**SCO4297 (Oxidoreduxtase) in Streptomyces coelicolor**

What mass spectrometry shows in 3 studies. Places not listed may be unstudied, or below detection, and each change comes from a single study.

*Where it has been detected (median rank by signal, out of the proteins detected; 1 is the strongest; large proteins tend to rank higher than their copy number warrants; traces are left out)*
  cultured cells: rank 990 of 1700 (3 studies, 510 to 1000)

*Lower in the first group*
  mycelium of Streptomyces coelicolor M145 from batch fermentations | 41 h vs 29 h after inoculation (after vs before phosphate depletion) | 6.8× (n=3)
  mycelium of Streptomyces coelicolor M1152 from batch fermentations vs mycelium of Streptomyces coelicolor M145 from batch fermentations | M1152 vs M145 at 33 h after inoculation | 8.5× (n=3)
  Streptomyces coelicolor colonies grown on SFM agar | strain 9H1B vs wild type | 1.7× (n=3)